**Mus musculus Dcaf1 DDB1- and CUL4-associated factor 1 [Q80TR8]**

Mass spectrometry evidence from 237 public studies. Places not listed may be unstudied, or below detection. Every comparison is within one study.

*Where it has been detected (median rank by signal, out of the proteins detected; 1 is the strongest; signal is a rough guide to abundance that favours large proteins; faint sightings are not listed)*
  activated CD4+ T cells  no. 530 of 4600 (2 studies, 520 to 530)
  spermatocytes  no. 980 of 7000 (1 study)
  naive CD4+ T cells  no. 760 of 4200 (2 studies, 710 to 810)
  B16-F10 cells  no. 1200 of 7400 (1 study)
  Hepa 1-6 cells  no. 1400 of 7800 (1 study)
  Th2 cells  no. 1600 of 7200 (2 studies)
  naive CD8+ T cells  no. 1400 of 4700 (2 studies, 1300 to 1500)
  colon epithelium (Mus musculus with Citrobacter rodentium)  no. 1700 of 6300 (1 study)
  spermatogonia  no. 1700 of 5900 (2 studies, 1200 to 2200)
  embryo head  no. 1900 of 7400 (1 study)
  lymph node T cells  no. 1900 of 7000 (1 study)
  CD8+ T cells  no. 1900 of 6700 (11 studies, middle half 1400 to 2700)
  blood basophils  no. 1400 of 3700 (1 study)
  spinal cord neural stem cells  no. 1700 of 5400 (1 study)
  activated splenocytes  no. 1700 of 5000 (1 study)
  midbrain  no. 1700 of 5100 (1 study)
  cytotoxic T cells  no. 1900 of 6600 (5 studies, 1200 to 2300)
  activated B cells  no. 2200 of 7800 (2 studies, 2200 to 2300)
  spleen B cells  no. 2000 of 5900 (2 studies, 1600 to 2400)
  posterior presomitic mesoderm  no. 2200 of 7400 (1 study)
  neocortex  no. 1900 of 5100 (1 study)
  Th17 cells  no. 2000 of 6000 (1 study)
  full-grown oocytes  no. 1600 of 3800 (2 studies, 1400 to 1900)
  Ba/F3 cells  no. 1900 of 5300 (2 studies, 1800 to 2100)
  anterior presomitic mesoderm  no. 2300 of 7500 (1 study)
  pluripotent stem cells  no. 2300 of 7000 (1 study)
  T cells  no. 2100 of 6100 (3 studies, 1700 to 2600)
  bone marrow pro/pre-B cells  no. 1800 of 4200 (1 study)
  embryonic stem cells  no. 2000 of 5100 (22 studies, middle half 1700 to 2500)
  mini-oocytes  no. 2200 of 6000 (1 study)
  T-cell blasts  no. 1800 of 4100 (1 study)
  somites  no. 2400 of 7500 (1 study)
  gastruloids  no. 2000 of 5000 (1 study)
  immortalized macrophages  no. 2000 of 4900 (1 study)
  blood progenitor cells  no. 2600 of 8300 (1 study)
  B cells  no. 2400 of 6800 (2 studies, 1800 to 3000)
  CD4+ T cells  no. 2500 of 7100 (7 studies, 1400 to 3100)
  muscle stem cells  no. 2300 of 5900 (2 studies, 1800 to 2800)
  LLC cells  no. 2200 of 5500 (1 study)
  E0771 cells  no. 2400 of 6000 (1 study)
  striatum  no. 2600 of 7000 (2 studies, 1700 to 3500)
  CGR8 cells  no. 2400 of 6000 (1 study)
  lung adenocarcinoma cells  no. 2300 of 5500 (1 study)
  NIH-3T3 cells  no. 2600 of 6800 (3 studies, 2400 to 4000)
  inhibitory forebrain neurons  no. 2000 of 3800 (1 study)
  ML-1 cells  no. 2800 of 7000 (1 study)
  preCFU-E bone marrow progenitors  no. 2200 of 4400 (1 study)
  retina  no. 2600 of 6100 (5 studies, 1700 to 4400)
  round spermatids  no. 2600 of 6100 (2 studies, 2100 to 3100)
  colon epithelial cells  no. 2900 of 7300 (2 studies)
  blastocyst  no. 2300 of 4400 (3 studies, 2200 to 2400)
  neuroblastoma tumor  no. 3200 of 8200 (2 studies, 2800 to 3500)
  preMegE bone marrow progenitors  no. 2300 of 4200 (1 study)
  heart  no. 2800 of 6200 (2 studies, 1600 to 4100)
  bone marrow  no. 3200 of 7600 (2 studies, 2300 to 4000)
  pancreatic islets  no. 3300 of 8400 (3 studies, 2400 to 4000)
  neural retina  no. 2900 of 6200 (2 studies, 2600 to 3100)
  natural killer cells  no. 2500 of 4600 (1 study)
  MII oocytes  no. 2700 of 5200 (2 studies, 2600 to 2700)
  glomeruli  no. 3700 of 9700 (1 study)
  embryonic cerebral cortex  no. 3000 of 6200 (2 studies, 2800 to 3100)
  oocytes  no. 2300 of 3700 (3 studies, 1500 to 3500)
  late 1-cell embryo  no. 2800 of 5200 (2 studies, 2700 to 2800)
  spleen T cells  no. 2200 of 3300 (1 study)
  head  no. 2900 of 5800 (1 study)
  B16 cells  no. 2900 of 5600 (1 study)
  testis  no. 3300 of 7200 (5 studies, 1600 to 4600)
  cortical neurons  no. 3300 of 7000 (2 studies, 2900 to 3700)
  liver  no. 3300 of 6700 (20 studies, middle half 2900 to 3700)
  kidney glomerulus  no. 3700 of 8800 (1 study)
  spleen  no. 3700 of 8200 (6 studies, 3400 to 4800)
  jejunum  no. 3500 of 7600 (2 studies, 2900 to 4200)
  lung fibroblasts  no. 3400 of 7100 (1 study)
  MH22a cells  no. 3300 of 6300 (1 study)
  thymus  no. 3700 of 7900 (2 studies, 3400 to 4000)
  embryo  no. 3000 of 5400 (2 studies, 2600 to 3500)
  fibroblasts  no. 3700 of 7900 (1 study)
  nucleus accumbens  no. 3000 of 5400 (1 study)
  Hoxb8 progenitor cells  no. 2900 of 4800 (1 study)
  cancer-associated fibroblasts  no. 3100 of 5500 (1 study)
  quadriceps muscle  no. 2700 of 4000 (1 study)
  hepatocytes  no. 3700 of 7700 (2 studies, 3500 to 3900)
  kidney medullary cells  no. 2800 of 4200 (1 study)
  hepatoma cells  no. 4000 of 8600 (1 study)
  bone marrow-derived macrophages  no. 3600 of 7000 (2 studies, 2500 to 4600)
  forebrain excitatory neurons  no. 2900 of 4700 (1 study)
  MIN6 cells  no. 4000 of 8300 (1 study)
  late 2-cell embryo  no. 3200 of 5200 (2 studies, 3100 to 3300)
  ileum  no. 3500 of 6100 (1 study)
  ovary  no. 3800 of 6900 (2 studies)
  marginal zone B cells  no. 3200 of 4900 (1 study)
  forebrain  no. 4000 of 7600 (1 study)
  embryonic fibroblasts  no. 3800 of 6800 (14 studies, middle half 3000 to 4600)
  splenic marginal zone B cells  no. 3200 of 4900 (1 study)
  mIMCD3 cells  no. 3400 of 5500 (1 study)
  lung tumor  no. 3300 of 5000 (2 studies, 2700 to 3800)
  distal colon  no. 3600 of 6000 (1 study)
  γδT17 cells  no. 3700 of 6100 (1 study)
  immortalized bone marrow-derived macrophages  no. 3400 of 5100 (1 study)
  C2C12 cells  no. 3700 of 6100 (2 studies, 3300 to 4100)
  pancreatic epithelial cells  no. 3500 of 5400 (1 study)
  small intestine  no. 4000 of 6900 (1 study)
  BV-2 cells  no. 4000 of 7100 (2 studies, 2500 to 5600)
  kidney  no. 4200 of 7500 (4 studies, 3400 to 5400)
  primary myoblasts  no. 3400 of 5000 (2 studies, 2700 to 4200)
  hippocampus  no. 3700 of 6000 (1 study)
  lung  no. 4400 of 8400 (5 studies, 3300 to 5600)
  skin fibroblasts  no. 3600 of 5400 (1 study)
  Neuro-2a cells  no. 4200 of 7200 (2 studies, 4100 to 4200)
  proximal colon  no. 3900 of 5900 (1 study)
  astrocytes  no. 4200 of 6800 (2 studies, 3900 to 4500)
  colon  no. 4800 of 8800 (3 studies, 1100 to 5000)
  intestine  no. 4600 of 7800 (2 studies, 4500 to 4700)
  intestinal epithelial cells  no. 4500 of 7300 (1 study)
  brain  no. 4900 of 8000 (6 studies, 3200 to 6400)
  dorsal root ganglion  no. 5100 of 8800 (2 studies, 4600 to 5600)
  IMG microglial cells  no. 5000 of 8100 (1 study)
  spinal cord stem cell cultures  no. 4900 of 7700 (1 study)
  pancreatic cancer cells  no. 4700 of 7100 (1 study)
  microglia  no. 4700 of 7000 (3 studies, 3900 to 4700)
  large intestine  no. 5000 of 7300 (1 study)
  podocytes  no. 5100 of 7400 (1 study)
  spinal cord macrophages  no. 5400 of 8400 (1 study)
  primary neurons  no. 5700 of 9200 (1 study)
  subcutaneous adipose tissue  no. 5600 of 8700 (1 study)
  thalamus  no. 5600 of 8800 (1 study)
  visceral adipose tissue  no. 5700 of 8700 (1 study)

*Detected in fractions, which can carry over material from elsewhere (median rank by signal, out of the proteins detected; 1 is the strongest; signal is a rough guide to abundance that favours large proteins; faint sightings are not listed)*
  brain endothelial cells, extracellular vesicles  no. 1100 of 4900 (1 study)
  embryonic stem cells, chromatin  no. 1200 of 5700 (2 studies, 770 to 1500)
  mesothelial cells, cytosol  no. 1000 of 4200 (1 study)
  bone marrow, cytoplasm  no. 2300 of 8000 (1 study)

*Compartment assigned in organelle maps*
  cytoplasm  liver

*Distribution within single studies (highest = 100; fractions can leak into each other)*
  blastocyst 100, morula 73, MII oocytes 69, late 1-cell embryo 68, down to 4-cell embryo 39
  fractions of neural stem cells: cytosol 100, whole 49, nucleus 15
  fractions of 4T1 cells: motile vesicles 100, small extracellular vesicles 64, 2800 g pellet 28, blebbisomes 19, down to large extracellular vesicles 19

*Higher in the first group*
  primary B cells from mouse lymph nodes, activated in culture; LPS + IL-4 stimulation vs naive: 2.4x (n=3)
  primary B cells from mouse lymph nodes; activated vs naive: 1.7x (n=3)
  CD19+ B cells sorted from lymph nodes of adult C57BL/6 mice; LPS and IL-4 (24 h) vs naive: 1.7x (n=3)
  splenic CD23+ B cells from mice, purified and stimulated in vitro; TLR9 ligand added vs none, in wild-type B cells stimulated with anti-IgM and anti-CD40: 1.4x (n=4)
  splenic CD23+ B cells from mice, purified and stimulated in vitro; TLR9 ligand added vs none, in Rock1 knockout B cells stimulated with anti-IgM and anti-CD40: 1.3x (n=4)
  B cells purified from lymph nodes of adult C57BL/6 mice; anti-IgM + anti-CD40 (40 h) vs naive: 1.7x (n=3)
  B cells purified from lymph nodes of adult C57BL/6 mice; anti-IgM + anti-CD40 + IL-4 (40 h) vs naive: 1.6x (n=3)
  EpCAM+ colonic epithelial cells sorted from distal colon of C57BL/6 mice; wild-type C. rodentium-attached cells (6 dpi) vs uninfected: 1.4x (n=3)
  mouse embryonic fibroblasts and early iPSC colonies during reprogramming with Yamanaka factors; day 3 vs day 0 of reprogramming, wild-type: 2.3x (n=3)
  mouse embryonic fibroblasts and early iPSC colonies during reprogramming with Yamanaka factors; day 3 vs day 0 of reprogramming, CYLD-deficient: 1.7x (n=3)
  MutuDC dendritic cell line from mouse; CpG vs mock: 3.3x (n=3)
  mouse NIH-3T3 fibroblasts; valinomycin vs vehicle: quantified only in Valinomycin (n=3)
  oocytes isolated from mouse ovaries; postnatal day 15 vs day 10: 1.6x (n=6)
  retina of Gpatch11 wild-type and mutant mice, total lysate (input); homozygous Gpatch11 exon 4 deletion mutant vs wild type: 1.6x (n=4)
  sorted male germ cells from mouse testis; round spermatids vs late diplotene spermatocytes: 3x (n=3)

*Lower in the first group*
  cytoplasmic fraction of bone marrow cells from INR leukemic mice co-cultured with bone marrow endothelial cells; Compound 27 Elovl1 inhibitor (5 days) vs vehicle: 1.8x (n=3)
  cultured dorsal root ganglion explants of adult wild-type mice; oxaliplatin (50 uM, 48 h) vs vehicle: 1.6x (n=4)
  mouse embryonic fibroblasts and early iPSC colonies during reprogramming with Yamanaka factors; CYLD-deficient vs wild-type, day 3 of reprogramming: 1.5x (n=3)
  mouse EPP2 pancreatic cancer cells with doxycycline-induced Cas9; 50 nM rapamycin (40 h) vs DMSO in Ctu1 knockout cells: 1.6x (n=5)
  neutrophils differentiated from mouse Hoxb8 cells for 4 days vs mouse Hoxb8 cell-derived progenitors, before differentiation; day 4 neutrophils vs day 0 progenitors, control cells: quantified only in d0 control (n=3)
  mouse oocytes and preimplantation embryos; late 2-cell embryo vs late 1-cell embryo: 1.5x (n=3)
  quiescent primary lung fibroblasts from mice, grown to confluence in culture; 450 mOsm/l medium vs 350 mOsm/l control, both at 37 °C: 1.3x (n=2)
  mouse embryonic fibroblast (MEF) cells; osmotic stress (sucrose 450 mosm/L, 24 h) vs control medium, both Bpgm knockdown: 4.4x (n=5)
  oocyte-like cells (mini-oocytes) induced in culture from mouse embryonic stem cells vs fully grown oocytes collected from ovaries of mice; 4F mini-oocytes (day 21) vs in vivo fully grown oocytes: 2x (n=3)
  oocyte-like cells (mini-oocytes) induced in culture from mouse embryonic stem cells vs fully grown oocytes collected from ovaries of mice; 8F mini-oocytes (day 21) vs in vivo fully grown oocytes: 2.4x (n=3)
  pancreatic islets of female mice; beta-cell Vps41 knockout vs floxed control: 1.8x (n=3)
  sorted male germ cells from mouse testis; early diplotene vs late pachytene spermatocytes: 1.6x (n=3)
  testes of postnatal day 14 mice; Stra8-Cre Rnu11 (U11 snRNA) knockout vs control: 1.7x (n=3)

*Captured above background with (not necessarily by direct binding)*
  anti-AP-2 alpha and control IgG immunoprecipitates from cerebellum of 8-week-old wild-type mice; AP-2 alpha immunoprecipitation vs control IgG immunoprecipitation: quantified only in AP-2 alpha IP (n=4)
  immunoprecipitates from liver nuclear extracts of mice; anti-PER2 immunoprecipitation vs IgG control, wild-type extract: 2.5x (n=2)
  immunoprecipitates from liver nuclear extracts of mice; anti-PER2 immunoprecipitation from wild-type vs Per1/2 knockout extract: 3.1x (n=2)
  streptavidin pull-downs of nuclear fractions from mouse squamous cell carcinoma cells expressing FAK; Hic-5-BirA* pull-down vs BirA* empty vector pull-down: quantified only in Hic-5-BirA* (n=3)

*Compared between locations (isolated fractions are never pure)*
  extracellular vesicles from mouse 4T1 breast cancer cells; MoVes vs large EVs: 4.3x higher (n=3)
  mouse neural stem cells; nucleus vs whole cell input: 3.3x lower (n=4)
  mouse neural stem cells; nucleus vs cytosol: 6.6x lower (n=4)
  Mus musculus T-cell blasts; exosomes vs parental cell lysate: 4.8x lower (n=3)

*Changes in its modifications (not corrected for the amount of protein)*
  S254 phosphorylation (Q80TR8): mouse Ba/F3 pro-B cells expressing JAK2; JAK2 V617F vs wild-type JAK2, both untreated: quantified only in WT untreated (n=4)
  S254 phosphorylation (Q80TR8): mouse Ba/F3 pro-B cells expressing JAK2; ruxolitinib and EPO vs EPO alone, wild-type JAK2: 3.4x lower (n=4)
  S711 phosphorylation (Q80TR8): isolated pancreatic islets of mice; norepinephrine (30 min) vs untreated: 1.9x lower (n=3)
  S978 phosphorylation (Q80TR8): mouse Ba/F3 pro-B cells expressing JAK2; EPO vs untreated, wild-type JAK2: quantified only in WT untreated (n=4)
  S978 phosphorylation (Q80TR8): mouse Ba/F3 pro-B cells expressing JAK2; ruxolitinib and EPO vs EPO alone, wild-type JAK2: quantified only in WT RUX+EPO (n=4)
  S978 phosphorylation (Q80TR8): mouse Ba/F3 pro-B cells expressing JAK2 V617F; Ybx1 shRNA knockdown vs non-targeting shRNA: 3.1x lower (n=4)
  S978 phosphorylation (Q80TR8): ULK1/ULK2 double knockout mouse embryonic fibroblasts; HBSS starvation (1 h) vs fed DMEM, in ULK1-re-expressing cells: 2.4x lower (n=5)
  S999 phosphorylation (Q80TR8): mouse NMuMG mammary epithelial cells stably expressing the indicated construct; Fgfr2 lacking exon 18 overexpression vs GFP: 2.5x lower (n=4)
  S999 phosphorylation (Q80TR8): mouse NMuMG mammary epithelial cells stably expressing the indicated construct; Fgfr2 lacking exon 18 fused to Bicc1 vs full-length Fgfr2 fused to Bicc1: 1.8x lower (n=3)